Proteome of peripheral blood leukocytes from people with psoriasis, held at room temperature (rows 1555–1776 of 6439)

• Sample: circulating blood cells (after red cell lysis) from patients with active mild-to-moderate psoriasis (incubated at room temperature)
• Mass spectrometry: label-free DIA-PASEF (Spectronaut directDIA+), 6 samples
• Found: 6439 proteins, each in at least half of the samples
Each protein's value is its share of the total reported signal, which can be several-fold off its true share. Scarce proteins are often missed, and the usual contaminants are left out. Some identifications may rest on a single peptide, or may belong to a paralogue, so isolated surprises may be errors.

1555. RAB33A Ras-related protein Rab-33A — 57 ppm
1556. F5 Coagulation factor V — 57 ppm
1557. SGTA Small glutamine-rich tetratricopeptide repeat-containing protein alpha — 57 ppm
1558. IDH3B Isocitrate dehydrogenase [NAD] subunit beta, mitochondrial — 57 ppm
1559. CCDC22 Coiled-coil domain-containing protein 22 — 57 ppm
1560. FHL1 Four and a half LIM domains protein 1 — 57 ppm
1561. BZW1 eIF5-mimic protein 2 — 57 ppm
1562. RPL23A Large ribosomal subunit protein uL23 — 57 ppm
1563. SEC23A Protein transport protein Sec23A — 57 ppm
1564. PTPN11 Tyrosine-protein phosphatase non-receptor type 11 — 57 ppm
1565. SUCLG2 Succinate--CoA ligase [GDP-forming] subunit beta, mitochondrial — 57 ppm
1566. SIN3A Paired amphipathic helix protein Sin3a — 57 ppm
1567. IFI30 Gamma-interferon-inducible lysosomal thiol reductase — 57 ppm
1568. ENPP4 Bis(5'-adenosyl)-triphosphatase ENPP4 — 56 ppm
1569. PEPD Xaa-Pro dipeptidase — 56 ppm
1570. ACSL4 Long-chain-fatty-acid--CoA ligase 4 — 56 ppm
1571. ATP6V0C V-type proton ATPase 16 kDa proteolipid subunit c — 56 ppm
1572. RIPOR2 Rho family-interacting cell polarization regulator 2 — 56 ppm
1573. COPS2 COP9 signalosome complex subunit 2 — 56 ppm
1574. NUDT21 Cleavage and polyadenylation specificity factor subunit 5 — 56 ppm
1575. AIMP1 Aminoacyl tRNA synthase complex-interacting multifunctional protein 1 — 56 ppm
1576. PPP6C Serine/threonine-protein phosphatase 6 catalytic subunit — 56 ppm
1577. NDUFB10 NADH dehydrogenase [ubiquinone] 1 beta subcomplex subunit 10 — 56 ppm
1578. LUC7L Putative RNA-binding protein Luc7-like 1 — 56 ppm
1579. MCEMP1 Mast cell-expressed membrane protein 1 — 56 ppm
1580. AGFG1 Arf-GAP domain and FG repeat-containing protein 1 — 56 ppm
1581. SPTLC2 Serine palmitoyltransferase 2 — 56 ppm
1582. RAD21 Double-strand-break repair protein rad21 homolog — 56 ppm
1583. LRRC25 Leucine-rich repeat-containing protein 25 — 56 ppm
1584. TPT1 Translationally-controlled tumor protein — 56 ppm
1585. HUWE1 E3 ubiquitin-protein ligase HUWE1 — 56 ppm
1586. PRKAG1 5'-AMP-activated protein kinase subunit gamma-1 — 56 ppm
1587. KIRREL1 Kin of IRRE-like protein 1 — 55 ppm
1588. PITPNA Phosphatidylinositol transfer protein alpha isoform — 55 ppm
1589. ARL3 ADP-ribosylation factor-like protein 3 — 55 ppm
1590. PDCD6 Programmed cell death protein 6 — 55 ppm
1591. GLB1 Beta-galactosidase — 55 ppm
1592. NUP210 Nuclear pore membrane glycoprotein 210 — 55 ppm
1593. NOP56 Nucleolar protein 56 — 55 ppm
1594. PPP1CC Serine/threonine-protein phosphatase PP1-gamma catalytic subunit — 55 ppm
1595. DNAJB11 DnaJ homolog subfamily B member 11 — 55 ppm
1596. SART3 Spliceosome associated factor 3, U4/U6 recycling protein — 55 ppm
1597. PGM2L1 Glucose 1,6-bisphosphate synthase — 55 ppm
1598. TBC1D13 TBC1 domain family member 13 — 55 ppm
1599. HSPH1 Heat shock protein 105 kDa — 55 ppm
1600. DCK Deoxycytidine kinase — 55 ppm
1601. KPNA6 Importin subunit alpha-7 — 55 ppm
1602. VBP1 Prefoldin subunit 3 — 55 ppm
1603. SP100 Nuclear autoantigen Sp-100 — 55 ppm
1604. PUF60 Poly(U)-binding-splicing factor PUF60 — 54 ppm
1605. CD82 CD82 antigen — 54 ppm
1606. SELP P-selectin — 54 ppm
1607. CD2AP CD2-associated protein — 54 ppm
1608. TTC1 Tetratricopeptide repeat protein 1 — 54 ppm
1609. GALM Galactose mutarotase — 54 ppm
1610. CD36 Platelet glycoprotein 4 — 54 ppm
1611. RHEB GTP-binding protein Rheb — 54 ppm
1612. APOH Beta-2-glycoprotein 1 — 54 ppm
1613. VPS26B Vacuolar protein sorting-associated protein 26B — 54 ppm
1614. WDFY1 WD repeat and FYVE domain-containing protein 1 — 54 ppm
1615. SH3GLB1 Endophilin-B1 — 53 ppm
1616. UFL1 E3 UFM1-protein ligase 1 — 53 ppm
1617. CUL1 Cullin-1 — 53 ppm
1618. TBC1D10C Carabin — 53 ppm
1619. EXOC5 Exocyst complex component 5 — 53 ppm
1620. NDUFS2 NADH dehydrogenase [ubiquinone] iron-sulfur protein 2, mitochondrial — 53 ppm
1621. NDUFA4 Cytochrome c oxidase subunit NDUFA4 — 53 ppm
1622. AK1 Adenylate kinase isoenzyme 1 — 53 ppm
1623. TPR Nucleoprotein TPR — 53 ppm
1624. EIPR1 EARP and GARP complex-interacting protein 1 — 53 ppm
1625. CEPT1 Choline/ethanolaminephosphotransferase 1 — 53 ppm
1626. ALDH4A1 Delta-1-pyrroline-5-carboxylate dehydrogenase, mitochondrial — 53 ppm
1627. NAE1 NEDD8-activating enzyme E1 regulatory subunit — 53 ppm
1628. ARHGEF7 Rho guanine nucleotide exchange factor 7 — 53 ppm
1629. RAD50 DNA repair protein RAD50 — 53 ppm
1630. ARPP19 cAMP-regulated phosphoprotein 19 — 53 ppm
1631. CPSF7 Cleavage and polyadenylation specificity factor subunit 7 — 53 ppm
1632. SEC61B Protein transport protein Sec61 subunit beta — 53 ppm
1633. PPP1R9B Neurabin-2 — 53 ppm
1634. LAMTOR5 Ragulator complex protein LAMTOR5 — 53 ppm
1635. ADA2 Adenosine deaminase 2 — 53 ppm
1636. MYDGF Myeloid-derived growth factor — 53 ppm
1637. TECR Very-long-chain enoyl-CoA reductase — 53 ppm
1638. ALDH6A1 Methylmalonate-semialdehyde/malonate-semialdehyde dehydrogenase [acylating], mitochondrial — 53 ppm
1639. RPIA Ribose-5-phosphate isomerase — 52 ppm
1640. DNAJC9 DnaJ homolog subfamily C member 9 — 52 ppm
1641. SRC Proto-oncogene tyrosine-protein kinase Src — 52 ppm
1642. PHGDH D-3-phosphoglycerate dehydrogenase — 52 ppm
1643. CAD Multifunctional protein CAD — 52 ppm
1644. SDF2L1 Stromal cell-derived factor 2-like protein 1 — 52 ppm
1645. SEPTIN1 Septin-1 — 52 ppm
1646. IARS2 Isoleucine--tRNA ligase, mitochondrial — 52 ppm
1647. EIF2AK2 Interferon-induced, double-stranded RNA-activated protein kinase — 52 ppm
1648. STK38 Serine/threonine-protein kinase 38 — 52 ppm
1649. FUBP3 Far upstream element-binding protein 3 — 52 ppm
1650. CSNK2B Casein kinase II subunit beta — 52 ppm
1651. SGSH N-sulphoglucosamine sulphohydrolase — 52 ppm
1652. FFAR2 Free fatty acid receptor 2 — 52 ppm
1653. NRBF2 Nuclear receptor-binding factor 2 — 52 ppm
1654. CD177 CD177 antigen — 52 ppm
1655. GNB3 G protein subunit beta 3 — 52 ppm
1656. RANGAP1 Ran GTPase-activating protein 1 — 52 ppm
1657. ATP6V1C1 V-type proton ATPase subunit C 1 — 51 ppm
1658. NDUFS3 NADH dehydrogenase [ubiquinone] iron-sulfur protein 3, mitochondrial — 51 ppm
1659. SHMT1 Serine hydroxymethyltransferase, cytosolic — 51 ppm
1660. MEAF6 Chromatin modification-related protein MEAF6 — 51 ppm
1661. PLD3 5'-3' exonuclease PLD3 — 51 ppm
1662. MCMBP Mini-chromosome maintenance complex-binding protein — 51 ppm
1663. PDLIM5 PDZ and LIM domain protein 5 — 51 ppm
1664. MARS1 Methionine--tRNA ligase, cytoplasmic — 51 ppm
1665. RANBP3 Ran-binding protein 3 — 51 ppm
1666. A0A1W2PRB8 Cofactor required for Sp1 transcriptional activation subunit 6 — 51 ppm
1667. TCOF1 Treacle protein — 51 ppm
1668. GBP2 Guanylate-binding protein 2 — 51 ppm
1669. PCBD1 Pterin-4-alpha-carbinolamine dehydratase — 51 ppm
1670. UPF1 Regulator of nonsense transcripts 1 — 51 ppm
1671. BCL2L13 Bcl-2-like protein 13 — 51 ppm
1672. PICALM Phosphatidylinositol-binding clathrin assembly protein — 51 ppm
1673. LZTFL1 Leucine zipper transcription factor-like protein 1 — 50 ppm
1674. ALDH1A1 Aldehyde dehydrogenase 1A1 — 50 ppm
1675. DLD Dihydrolipoyl dehydrogenase, mitochondrial — 50 ppm
1676. URM1 Ubiquitin-related modifier 1 — 50 ppm
1677. GLYR1 Cytokine-like nuclear factor N-PAC — 50 ppm
1678. UBR4 E3 ubiquitin-protein ligase UBR4 — 50 ppm
1679. YBX1 Y-box-binding protein 1 — 50 ppm
1680. OGA Protein O-GlcNAcase — 50 ppm
1681. HDHD2 Haloacid dehalogenase-like hydrolase domain-containing protein 2 — 50 ppm
1682. DKC1 H/ACA ribonucleoprotein complex subunit DKC1 — 50 ppm
1683. SART1 U4/U6.U5 tri-snRNP-associated protein 1 — 50 ppm
1684. WASHC2A WASH complex subunit 2A — 50 ppm
1685. SUPT16H FACT complex subunit SPT16 — 50 ppm
1686. ZBTB11 Zinc finger and BTB domain-containing protein 11 — 50 ppm
1687. MYCBP c-Myc-binding protein — 50 ppm
1688. DNAJA2 DnaJ homolog subfamily A member 2 — 50 ppm
1689. RAB37 Ras-related protein Rab-37 — 50 ppm
1690. CASP4 Caspase-4 — 50 ppm
1691. PTPN12 Tyrosine-protein phosphatase non-receptor type 12 — 50 ppm
1692. CTSH Pro-cathepsin H — 50 ppm
1693. CHD4 Chromodomain-helicase-DNA-binding protein 4 — 50 ppm
1694. SORD Sorbitol dehydrogenase — 49 ppm
1695. PDAP1 28 kDa heat- and acid-stable phosphoprotein — 49 ppm
1696. RRBP1 Ribosome-binding protein 1 — 49 ppm
1697. PMM2 Phosphomannomutase 2 — 49 ppm
1698. RGS14 Regulator of G protein signaling 14 — 49 ppm
1699. CORO1B Coronin-1B — 49 ppm
1700. ACOT9 Acyl-coenzyme A thioesterase 9, mitochondrial — 49 ppm
1701. SAP30BP SAP30-binding protein — 49 ppm
1702. BOLA2 BolA-like protein 2 — 49 ppm
1703. MBNL1 Muscleblind-like protein 1 — 49 ppm
1704. ARHGAP17 Rho GTPase-activating protein 17 — 49 ppm
1705. ABCF1 ATP-binding cassette sub-family F member 1 — 49 ppm
1706. CYLD Ubiquitin carboxyl-terminal hydrolase CYLD — 49 ppm
1707. HSPB1 Heat shock protein beta-1 — 49 ppm
1708. GALNT1 Polypeptide N-acetylgalactosaminyltransferase 1 — 49 ppm
1709. ACADS Short-chain specific acyl-CoA dehydrogenase, mitochondrial — 49 ppm
1710. CPNE2 Copine-2 — 49 ppm
1711. MYG1 MYG1 exonuclease — 49 ppm
1712. TLR2 Toll-like receptor 2 — 49 ppm
1713. MAP2K2 Dual specificity mitogen-activated protein kinase kinase 2 — 49 ppm
1714. VPS25 Vacuolar protein-sorting-associated protein 25 — 49 ppm
1715. GALNS N-acetylgalactosamine-6-sulfatase — 48 ppm
1716. HSP90AB4P Putative heat shock protein HSP 90-beta 4 — 48 ppm
1717. RAB4B Ras-related protein Rab-4B — 48 ppm
1718. PSIP1 PC4 and SFRS1-interacting protein — 48 ppm
1719. CERS2 Ceramide synthase 2 — 48 ppm
1720. BABAM2 BRISC and BRCA1-A complex member 2 — 48 ppm
1721. U2AF1 Splicing factor U2AF 35 kDa subunit — 48 ppm
1722. PEF1 Peflin — 48 ppm
1723. LILRA3 Leukocyte immunoglobulin-like receptor subfamily A member 3 — 48 ppm
1724. NPLOC4 Nuclear protein localization protein 4 homolog — 48 ppm
1725. BRD4 Bromodomain-containing protein 4 — 48 ppm
1726. SNAPIN SNARE-associated protein Snapin — 48 ppm
1727. EIF5A Eukaryotic translation initiation factor 5A-1 — 48 ppm
1728. MINDY1 Ubiquitin carboxyl-terminal hydrolase MINDY-1 — 48 ppm
1729. FUCA1 Tissue alpha-L-fucosidase — 48 ppm
1730. PTBP3 Polypyrimidine tract-binding protein 3 — 48 ppm
1731. WASHC5 WASH complex subunit 5 — 48 ppm
1732. ZFAND6 Zinc finger AN1-type containing 6 — 48 ppm
1733. SEC62 Translocation protein SEC62 — 48 ppm
1734. PRPF31 U4/U6 small nuclear ribonucleoprotein Prp31 — 48 ppm
1735. MESD LRP chaperone MESD — 48 ppm
1736. TNFAIP8 Tumor necrosis factor alpha-induced protein 8 — 48 ppm
1737. NCK1 SH2/SH3 adapter protein NCK1 — 48 ppm
1738. MANBA Beta-mannosidase — 47 ppm
1739. DRAP1 Dr1-associated corepressor — 47 ppm
1740. DYNC1I2 Cytoplasmic dynein 1 intermediate chain 2 — 47 ppm
1741. CHMP2A Charged multivesicular body protein 2a — 47 ppm
1742. NMT1 Glycylpeptide N-tetradecanoyltransferase 1 — 47 ppm
1743. ADAM8 Disintegrin and metalloproteinase domain-containing protein 8 — 47 ppm
1744. IGKV3-20 Immunoglobulin kappa variable 3-20 — 47 ppm
1745. CTPS1 CTP synthase 1 — 47 ppm
1746. HLA-DRB1 HLA class II histocompatibility antigen, DRB1 beta chain — 47 ppm
1747. NECAP2 Adaptin ear-binding coat-associated protein 2 — 47 ppm
1748. CDC5L Cell division cycle 5-like protein — 47 ppm
1749. STBD1 Starch-binding domain-containing protein 1 — 47 ppm
1750. LGALSL Galectin-related protein — 47 ppm
1751. CALD1 Caldesmon — 47 ppm
1752. ZMPSTE24 CAAX prenyl protease 1 homolog — 47 ppm
1753. RASSF5 Ras association domain-containing protein 5 — 47 ppm
1754. SELL L-selectin — 47 ppm
1755. CREB1 Cyclic AMP-responsive element-binding protein 1 — 47 ppm
1756. SSR4 Translocon-associated protein subunit delta — 47 ppm
1757. BRSK2 BR serine/threonine kinase 2 — 47 ppm
1758. LPCAT3 Lysophospholipid acyltransferase 5 — 47 ppm
1759. HPSE Heparanase — 46 ppm
1760. AGK Acylglycerol kinase, mitochondrial — 46 ppm
1761. MAPKAPK3 MAP kinase-activated protein kinase 3 — 46 ppm
1762. ARFGEF1 Brefeldin A-inhibited guanine nucleotide-exchange protein 1 — 46 ppm
1763. KLC1 Kinesin light chain 1 — 46 ppm
1764. PAPSS1 Bifunctional 3'-phosphoadenosine 5'-phosphosulfate synthase 1 — 46 ppm
1765. SLC16A3 Monocarboxylate transporter 4 — 46 ppm
1766. TBC1D31 TBC1 domain family member 31 — 46 ppm
1767. RAVER1 Ribonucleoprotein PTB-binding 1 — 46 ppm
1768. PDIA5 Protein disulfide-isomerase A5 — 46 ppm
1769. NDUFA8 NADH dehydrogenase [ubiquinone] 1 alpha subcomplex subunit 8 — 46 ppm
1770. ADAM9 Disintegrin and metalloproteinase domain-containing protein 9 — 46 ppm
1771. RALA Ras-related protein Ral-A — 46 ppm
1772. LARS1 Leucine--tRNA ligase, cytoplasmic — 46 ppm
1773. CPSF3 Cleavage and polyadenylation specificity factor subunit 3 — 46 ppm
1774. OGFR Opioid growth factor receptor — 46 ppm
1775. PHKA2 Phosphorylase b kinase regulatory subunit alpha, liver isoform — 46 ppm
1776. AAK1 AP2-associated protein kinase 1 — 46 ppm